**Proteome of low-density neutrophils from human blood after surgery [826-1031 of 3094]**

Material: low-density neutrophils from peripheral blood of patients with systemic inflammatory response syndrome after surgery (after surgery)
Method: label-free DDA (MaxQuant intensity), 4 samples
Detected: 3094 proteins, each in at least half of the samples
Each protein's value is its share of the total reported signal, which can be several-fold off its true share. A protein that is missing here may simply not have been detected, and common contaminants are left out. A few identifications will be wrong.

Gene	Description	Abundance (%)	Found in
HSD17B10	3-hydroxyacyl-CoA dehydrogenase type-2	0.013	4/4
KARS1	Lysine--tRNA ligase	0.013	4/4
SPN	Leukosialin	0.013	4/4
KCNAB2	Voltage-gated potassium channel subunit beta-2	0.013	4/4
NT5C2	Cytosolic purine 5'-nucleotidase	0.013	4/4
GMIP	GEM-interacting protein	0.013	4/4
LCP2	Lymphocyte cytosolic protein 2	0.013	4/4
ETFB	Electron transfer flavoprotein subunit beta	0.013	4/4
TCIRG1	V-type proton ATPase 116 kDa subunit a 3	0.013	4/4
PLSCR1	Phospholipid scramblase 1	0.013	4/4
STT3B	Dolichyl-diphosphooligosaccharide--protein glycosyltransferase subunit STT3B	0.013	4/4
GOT1	Aspartate aminotransferase, cytoplasmic	0.013	4/4
GIT2	ARF GTPase-activating protein GIT2	0.013	4/4
CPT1A	Carnitine O-palmitoyltransferase 1, liver isoform	0.013	4/4
DUT	Deoxyuridine 5'-triphosphate nucleotidohydrolase, mitochondrial	0.013	4/4
UBA2	SUMO-activating enzyme subunit 2	0.013	4/4
NIT2	Omega-amidase NIT2	0.013	4/4
RPS10-NUDT3	Small ribosomal subunit protein eS10	0.013	4/4
BID	BH3-interacting domain death agonist	0.013	4/4
ACTL6A	Actin-like protein 6A	0.013	4/4
PRKAR1A	cAMP-dependent protein kinase type I-alpha regulatory subunit	0.013	4/4
PRDX1	Peroxiredoxin-1	0.013	4/4
CSNK2A1/CSNK2A3	Casein kinase II subunit alpha	0.013	4/4
TXNL1	Thioredoxin-like protein 1	0.013	4/4
RPIA	Ribose-5-phosphate isomerase	0.013	4/4
RALB	Ras-related protein Ral-B	0.013	4/4
ECH1	Delta(3,5)-Delta(2,4)-dienoyl-CoA isomerase, mitochondrial	0.013	4/4
EIF3L	Eukaryotic translation initiation factor 3 subunit L	0.012	4/4
EIF1	Eukaryotic translation initiation factor 1	0.012	4/4
CRLF3	Cytokine receptor-like factor 3	0.012	4/4
RPL21	Large ribosomal subunit protein eL21	0.012	4/4
RAB10	Ras-related protein Rab-10	0.012	4/4
ASAP1	Arf-GAP with SH3 domain, ANK repeat and PH domain-containing protein 1	0.012	4/4
MOGS	Mannosyl-oligosaccharide glucosidase	0.012	4/4
MAN2B1	Lysosomal alpha-mannosidase	0.012	4/4
PSMD3	26S proteasome non-ATPase regulatory subunit 3	0.012	4/4
RPL38	Large ribosomal subunit protein eL38	0.012	4/4
CSE1L	Exportin-2	0.012	4/4
ADH5	Alcohol dehydrogenase class-3	0.012	4/4
SRSF2	Serine/arginine-rich splicing factor 2	0.012	4/4
WAS	Actin nucleation-promoting factor WAS	0.012	4/4
PSMD11	26S proteasome non-ATPase regulatory subunit 11	0.012	4/4
ACADM	Medium-chain specific acyl-CoA dehydrogenase, mitochondrial	0.012	4/4
SMARCC2	SWI/SNF complex subunit SMARCC2	0.012	4/4
HSD17B12	Very-long-chain 3-oxoacyl-CoA reductase	0.012	4/4
STK26	Serine/threonine-protein kinase 26	0.012	4/4
GET3	ATPase GET3	0.012	4/4
DNAJC9	DnaJ homolog subfamily C member 9	0.012	4/4
KLC1	Kinesin light chain 1	0.012	4/4
TKFC	Triokinase/FMN cyclase	0.012	4/4
MTPN	Myotrophin	0.012	4/4
CHMP4A	Charged multivesicular body protein 4a	0.012	4/4
NARS1	Asparagine--tRNA ligase, cytoplasmic	0.012	4/4
DLD	Dihydrolipoyl dehydrogenase, mitochondrial	0.012	4/4
PREX1	Phosphatidylinositol 3,4,5-trisphosphate-dependent Rac exchanger 1 protein	0.012	4/4
RPL8	Large ribosomal subunit protein uL2	0.012	4/4
HEBP2	Heme-binding protein 2	0.012	4/4
PDS5B	Sister chromatid cohesion protein PDS5 homolog B	0.012	4/4
SRP14	Signal recognition particle 14 kDa protein	0.012	4/4
ETF1	Eukaryotic peptide chain release factor subunit 1	0.012	4/4
ERLIN2	Erlin-2	0.012	4/4
RAD23B	UV excision repair protein RAD23 homolog B	0.012	4/4
LYPLA2	Acyl-protein thioesterase 2	0.012	4/4
ARHGEF2	Rho guanine nucleotide exchange factor 2	0.012	4/4
PPP2R2A	Serine/threonine-protein phosphatase 2A 55 kDa regulatory subunit B alpha isoform	0.012	4/4
MTA2	Metastasis-associated protein MTA2	0.012	4/4
VARS1	Valine--tRNA ligase	0.012	4/4
FAM107B	Protein FAM107B	0.012	4/4
SEC13	Protein SEC13 homolog	0.012	4/4
LONP1	Lon protease homolog, mitochondrial	0.012	4/4
DCPS	m7GpppX diphosphatase	0.012	4/4
PTPN1	Tyrosine-protein phosphatase non-receptor type 1	0.012	4/4
SEC63	Translocation protein SEC63 homolog	0.012	4/4
SUPT16H	FACT complex subunit SPT16	0.012	4/4
YBX1	Y-box-binding protein 1	0.012	4/4
TNPO1	Transportin-1	0.012	4/4
CTBP1	C-terminal-binding protein 1	0.012	4/4
TNFAIP8	Tumor necrosis factor alpha-induced protein 8	0.012	4/4
UBE2D2/UBE2D3	Ubiquitin-conjugating enzyme E2 D2	0.012	4/4
GCLM	Glutamate--cysteine ligase regulatory subunit	0.012	4/4
ECHS1	Enoyl-CoA hydratase, mitochondrial	0.012	4/4
HEATR5B	HEAT repeat-containing protein 5B	0.012	3/4
COPE	Coatomer subunit epsilon	0.012	4/4
MAT2B	Methionine adenosyltransferase 2 subunit beta	0.011	4/4
TYMP	Thymidine phosphorylase	0.011	4/4
NMI	N-myc-interactor	0.011	4/4
CHD4	Chromodomain-helicase-DNA-binding protein 4	0.011	4/4
PAPSS1	Bifunctional 3'-phosphoadenosine 5'-phosphosulfate synthase 1	0.011	4/4
SSR1	Translocon-associated protein subunit alpha	0.011	4/4
SRSF6	Serine/arginine-rich splicing factor 6	0.011	4/4
EIF3M	Eukaryotic translation initiation factor 3 subunit M	0.011	4/4
RPL28	Large ribosomal subunit protein eL28	0.011	4/4
PRKCB	Protein kinase C beta type	0.011	4/4
RAB44	Ras-related protein Rab-44	0.011	4/4
DNM1L	Dynamin-1-like protein	0.011	4/4
PSMD6	26S proteasome non-ATPase regulatory subunit 6	0.011	4/4
ARL8B	ADP-ribosylation factor-like protein 8B	0.011	3/4
AIFM1	Apoptosis-inducing factor 1, mitochondrial	0.011	4/4
OLA1	Obg-like ATPase 1	0.011	4/4
NIBAN1	Protein Niban 1	0.011	4/4
SLC2A3/SLC2A14	Solute carrier family 2, facilitated glucose transporter member 3	0.011	3/4
PKN1	Serine/threonine-protein kinase N1	0.011	4/4
THEMIS2	Protein THEMIS2	0.011	4/4
MTAP	S-methyl-5'-thioadenosine phosphorylase	0.011	4/4
SHMT2	Serine hydroxymethyltransferase, mitochondrial	0.011	4/4
PPP1R12A	Protein phosphatase 1 regulatory subunit 12A	0.011	4/4
SYPL1	Synaptophysin-like protein 1	0.011	4/4
ADD3	Gamma-adducin	0.011	4/4
RPS6KA1	Ribosomal protein S6 kinase alpha-1	0.011	4/4
SRPRB	Signal recognition particle receptor subunit beta	0.011	4/4
EIF2S2	Eukaryotic translation initiation factor 2 subunit 2	0.011	4/4
SYTL1	Synaptotagmin-like protein 1	0.011	4/4
RPL10	Large ribosomal subunit protein uL16	0.011	4/4
DDX39A	ATP-dependent RNA helicase DDX39A	0.011	4/4
DECR1	2,4-dienoyl-CoA reductase [(3E)-enoyl-CoA-producing], mitochondrial	0.011	4/4
PSMD12	26S proteasome non-ATPase regulatory subunit 12	0.011	4/4
PUF60	Poly(U)-binding-splicing factor PUF60	0.011	4/4
TPP2	Tripeptidyl-peptidase 2	0.011	4/4
CLINT1	Clathrin interactor 1	0.011	4/4
FKBP15	FK506-binding protein 15	0.011	4/4
DNAJB11	DnaJ homolog subfamily B member 11	0.011	4/4
SH3BP1	SH3 domain-binding protein 1	0.011	4/4
EIF5	Eukaryotic translation initiation factor 5	0.011	4/4
SH3KBP1	SH3 domain-containing kinase-binding protein 1	0.011	4/4
UBE2M	NEDD8-conjugating enzyme Ubc12	0.011	4/4
RUVBL2	RuvB-like 2	0.011	4/4
UPF1	Regulator of nonsense transcripts 1	0.011	4/4
AP3B1	AP-3 complex subunit beta-1	0.01	4/4
KCTD12	BTB/POZ domain-containing protein KCTD12	0.01	4/4
RPLP1	Large ribosomal subunit protein P1	0.01	4/4
CLTA	Clathrin light chain A	0.01	4/4
LIMS1	LIM and senescent cell antigen-like-containing domain protein 1	0.01	4/4
PTPN12	Tyrosine-protein phosphatase non-receptor type 12	0.01	4/4
SNRNP70	U1 small nuclear ribonucleoprotein 70 kDa	0.01	4/4
H1-4	Histone H1.4	0.01	4/4
SART3	Spliceosome associated factor 3, U4/U6 recycling protein	0.01	4/4
RAB18	Ras-related protein Rab-18	0.01	4/4
RPS24	Small ribosomal subunit protein eS24	0.01	4/4
EIF3F	Eukaryotic translation initiation factor 3 subunit F	0.01	4/4
FDPS	Farnesyl pyrophosphate synthase	0.01	4/4
TMED10	Transmembrane emp24 domain-containing protein 10	0.01	4/4
CYBA	Cytochrome b-245 light chain	0.01	3/4
MYDGF	Myeloid-derived growth factor	0.01	3/4
SEC11A	Signal peptidase complex catalytic subunit SEC11A	0.01	4/4
ACAP2	Arf-GAP with coiled-coil, ANK repeat and PH domain-containing protein 2	0.01	4/4
FKBP5	Peptidyl-prolyl cis-trans isomerase FKBP5	0.01	4/4
SEC23B	Protein transport protein Sec23B	0.01	4/4
FGB	Fibrinogen beta chain	0.01	4/4
LUC7L2/FMC1	Putative RNA-binding protein Luc7-like 2	0.01	4/4
BCL2L15	Bcl-2-like protein 15	0.01	4/4
ADSL	Adenylosuccinate lyase	0.01	4/4
CPNE2	Copine-2	0.01	4/4
ELOB	Elongin-B	0.01	4/4
PLEKHO2	Pleckstrin homology domain-containing family O member 2	0.01	4/4
AP1G1	AP-1 complex subunit gamma-1	0.01	4/4
SEPTIN5	Septin-5	0.01	4/4
PDCD4	Programmed cell death protein 4	0.01	4/4
CNPY2	Protein canopy homolog 2	0.01	4/4
HNRNPDL	Heterogeneous nuclear ribonucleoprotein D-like	0.0099	4/4
RELA	Transcription factor p65	0.0099	4/4
SUCLG2	Succinate--CoA ligase [GDP-forming] subunit beta, mitochondrial	0.0099	4/4
H2AZ2/H2AZ1	Histone H2A.V	0.0099	4/4
PSMB3	Proteasome subunit beta type-3	0.0098	4/4
EIF3I	Eukaryotic translation initiation factor 3 subunit I	0.0098	4/4
STAT1	Signal transducer and activator of transcription 1-alpha/beta	0.0097	4/4
WIPF1	WAS/WASL-interacting protein family member 1	0.0097	4/4
ESYT1	Extended synaptotagmin-1	0.0097	4/4
IST1	IST1 homolog	0.0097	4/4
PRMT1	Protein arginine N-methyltransferase 1	0.0097	4/4
DOCK11	Dedicator of cytokinesis protein 11	0.0097	4/4
SEC22B	Vesicle-trafficking protein SEC22b	0.0096	4/4
IGKC	Immunoglobulin kappa constant	0.0096	4/4
PABPN1/BCL2L2	Polyadenylate-binding protein 2	0.0096	4/4
EIF6	Eukaryotic translation initiation factor 6	0.0096	4/4
PTPN11	Tyrosine-protein phosphatase non-receptor type 11	0.0096	4/4
MCU	Calcium uniporter protein, mitochondrial	0.0096	4/4
OLR1	Oxidized low-density lipoprotein receptor 1	0.0096	4/4
ETFA	Electron transfer flavoprotein subunit alpha, mitochondrial	0.0096	4/4
LSM8	U6 snRNA-associated Sm-like protein LSm8	0.0095	4/4
PSMC4	26S proteasome regulatory subunit 6B	0.0095	4/4
SEC23A	Protein transport protein Sec23A	0.0095	4/4
SASH3	SAM and SH3 domain-containing protein 3	0.0095	4/4
GNAQ	Guanine nucleotide-binding protein G(q) subunit alpha	0.0095	4/4
TMEM205	Transmembrane protein 205	0.0095	4/4
SNRPF	Small nuclear ribonucleoprotein F	0.0095	4/4
RAB32	Ras-related protein Rab-32	0.0095	4/4
ITGAL	Integrin alpha-L	0.0094	4/4
FKBP2	Peptidyl-prolyl cis-trans isomerase FKBP2	0.0094	3/4
SF3A3	Splicing factor 3A subunit 3	0.0094	4/4
EIF4G1	Eukaryotic translation initiation factor 4 gamma 1	0.0094	4/4
TRIM25	E3 ubiquitin/ISG15 ligase TRIM25	0.0094	4/4
CBX5	Chromobox protein homolog 5	0.0093	4/4
RAD50	DNA repair protein RAD50	0.0093	4/4
ACAA1	3-ketoacyl-CoA thiolase, peroxisomal	0.0093	4/4
SKP1	S-phase kinase-associated protein 1	0.0093	4/4
MCTS1	Malignant T-cell-amplified sequence 1	0.0093	4/4
RPA3	Replication protein A 14 kDa subunit	0.0093	4/4
PSTPIP1	Proline-serine-threonine phosphatase-interacting protein 1	0.0093	4/4
FPGT	Fucose-1-phosphate guanylyltransferase	0.0092	4/4
SF3B2	Splicing factor 3B subunit 2	0.0092	4/4
CPSF6	Cleavage and polyadenylation specificity factor subunit 6	0.0092	4/4
HSPE1	10 kDa heat shock protein, mitochondrial	0.0092	4/4
CD47	Leukocyte surface antigen CD47	0.0092	4/4
QSOX1	Sulfhydryl oxidase 1	0.0092	4/4
SIGLEC5	Sialic acid-binding Ig-like lectin 5	0.0092	4/4
TXNDC17	Thioredoxin domain-containing protein 17	0.0091	4/4